Title: ydcS – Bifunctional polyhydroxybutyrate synthase / ABC transporter periplasmic binding protein, Escherichia coli

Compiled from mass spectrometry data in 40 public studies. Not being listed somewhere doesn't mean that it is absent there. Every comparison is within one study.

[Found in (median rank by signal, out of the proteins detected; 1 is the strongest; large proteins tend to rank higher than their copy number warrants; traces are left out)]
biofilm; rank 150 of 2100 (2 studies, 110 to 200)
adhered cells; rank 370 of 1000 (1 study)
cultured cells; rank 720 of 1900 (33 studies, middle half 410 to 990)
cultured cells (Escherichia coli with Escherichia phage hildybeyeler); rank 930 of 2400 (1 study)
cultured cells (Escherichia coli with Piromyces finnis); rank 990 of 1600 (1 study)

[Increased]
rpoB H526Y mutant vs wild type [Escherichia coli MG1655 cultures grown to mid-log phase]: 13x (n=3)
sdsR deletion vs wild type [Escherichia coli K-12 MG1655 cells grown in Gutnick minimal medium and nitrogen-starved for 24 h]: 1.7x (n=3)
K4M* strain vs K4e parental strain, during mevalonate production [engineered formatotrophic Escherichia coli K4 strains carrying the mevalonate pathway plasmid]: 2.5x (n=4)
evolved K4Me1 vs K4e parental strain, during mevalonate production [engineered formatotrophic Escherichia coli K4 strains carrying the mevalonate pathway plasmid]: 2.8x (n=4)
K4M* strain vs K4e parental strain [engineered formatotrophic Escherichia coli K4 strains]: 2.7x (n=3)
evolved K4Me1 vs K4e parental strain [engineered formatotrophic Escherichia coli K4 strains]: 3x (n=3)
evolved K4Me2 vs K4e parental strain [engineered formatotrophic Escherichia coli K4 strains]: 2.6x (n=3)
0.5 mM IPTG vs no IPTG, phaB plasmid [engineered E. coli strain MX203 cultures]: 1.6x (n=3)

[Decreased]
pta mutant vs wild type [Escherichia coli cells]: 2.2x (n=3)
periplasmic hGH production (DsbA signal peptide) vs empty vector [Escherichia coli W3110 Δrha cells carrying a rhamnose-inducible expression vector, grown in LB]: quantified only in empty vector (n=3)
periplasmic hGH production (Hbp signal peptide) vs empty vector [Escherichia coli W3110 Δrha cells carrying a rhamnose-inducible expression vector, grown in LB]: quantified only in empty vector (n=3)
periplasmic hGH production (OmpA signal peptide) vs empty vector [Escherichia coli W3110 Δrha cells carrying a rhamnose-inducible expression vector, grown in LB]: quantified only in empty vector (n=3)
periplasmic hGH production (PhoA signal peptide) vs empty vector [Escherichia coli W3110 Δrha cells carrying a rhamnose-inducible expression vector, grown in LB]: quantified only in empty vector (n=3)
nanopillar surface NW-850-5 vs smooth titanium control surface [Escherichia coli K12 cells recovered from titanium discs after 24 h]: 1.7x (n=3)
aerobic vs anaerobic growth, wild type [Escherichia coli K-12 MG1655 cells grown in MOPS glucose minimal medium]: 2x (n=3)
90 min outgrowth vs stationary phase (0 min) [Escherichia coli K-12 cells growing in LB]: 2.9x (n=2)
exponential phase vs lag phase [Escherichia coli K-12 DH5α cells grown in M9LB medium]: 1.6x (n=3)
hfq deletion vs wild type [Escherichia coli K-12 MG1655 cells grown in Gutnick minimal medium and nitrogen-starved for 24 h]: 2.7x (n=3)
lon E240K suppressor vs rnpA49 parent, both at 30 C [Escherichia coli K-12 MG1655 cultures]: 1.9x (n=2)
lon E240K suppressor vs rnpA49 parent, both at 40 C [Escherichia coli K-12 MG1655 cultures]: 1.8x (n=2)
glucose plus casamino acids vs glucose only, strain LY177 [Escherichia coli cells grown in M9 minimal medium]: quantified only in LY177 glucose (n=3)

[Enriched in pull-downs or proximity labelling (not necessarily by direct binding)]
Ap3A photoaffinity probe with UV vs beads only [streptavidin pull-downs from wild-type Escherichia coli cell lysate]: quantified only in Ap3A probe (n=3)
Ap3A photoaffinity probe with UV vs without UV [streptavidin pull-downs from wild-type Escherichia coli cell lysate]: quantified only in Ap3A probe (n=3)